**HHT1, Omega-hydroxypalmitate O-feruloyl transferase, Arabidopsis thaliana**

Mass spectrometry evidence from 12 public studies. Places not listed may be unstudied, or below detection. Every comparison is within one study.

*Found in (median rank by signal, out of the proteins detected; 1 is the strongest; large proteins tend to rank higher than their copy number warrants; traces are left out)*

• root [rank 2000 of 6600 (5 studies, 810 to 3900)]
• seedling [rank 3300 of 6200 (4 studies, 2800 to 4000)]

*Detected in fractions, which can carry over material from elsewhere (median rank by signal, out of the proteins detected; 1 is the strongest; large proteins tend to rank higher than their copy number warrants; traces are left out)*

• hypocotyl, cytosol [rank 850 of 2900 (1 study)]

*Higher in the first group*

• 24 h white light vs 0 h (etiolated) — whole seedlings of Arabidopsis thaliana Col-0 grown 3 days in the dark — 2.2-fold (n=3)
• nitrogen starvation vs control with nitrogen — Arabidopsis thaliana Col-0 plants — 15-fold (n=4)
• nitrogen starvation vs control with nitrogen, in atg5 knockout — Arabidopsis thaliana plants — 12-fold (n=4)
• nitrogen starvation vs control with nitrogen, in atg7 knockout — Arabidopsis thaliana plants — 11-fold (n=4)
• nitrogen starvation vs control with nitrogen, in atg8 nine-gene mutant — Arabidopsis thaliana plants — 15-fold (n=4)